Ncbp3 Nuclear cap-binding protein subunit 3 in Rattus norvegicus

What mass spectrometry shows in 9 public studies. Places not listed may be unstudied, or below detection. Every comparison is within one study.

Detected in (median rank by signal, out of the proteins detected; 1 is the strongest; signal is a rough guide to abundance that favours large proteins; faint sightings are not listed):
heart primordium [no. 2300 of 7200 (1 study)]
primitive heart tube [no. 2600 of 7100 (1 study)]
INS-1E cells [no. 4200 of 10000 (1 study)]
INS-1 cells [no. 3100 of 5000 (1 study)]
kidney [no. 4400 of 7600 (2 studies, 4300 to 4600)]
NR8383 cells [no. 4000 of 6000 (1 study)]
heart [no. 4400 of 6700 (1 study)]
bone marrow mesenchymal stromal cells [no. 4700 of 7300 (1 study)]

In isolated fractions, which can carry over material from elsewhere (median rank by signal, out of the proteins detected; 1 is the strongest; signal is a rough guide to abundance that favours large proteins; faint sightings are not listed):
INS-1E cells, nucleus [no. 910 of 9300 (1 study)]
liver, microsomes [no. 1600 of 5400 (1 study)]

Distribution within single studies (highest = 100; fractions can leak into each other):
fractions of INS-1E cells: nucleus 100, whole 8, membranes 6, cytoplasm 1

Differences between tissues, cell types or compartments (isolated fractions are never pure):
cytoplasm vs total lysate — Rattus norvegicus INS-1E cells — 9.5× lower (n=3)
nucleus vs total lysate — Rattus norvegicus INS-1E cells — 12× higher (n=3)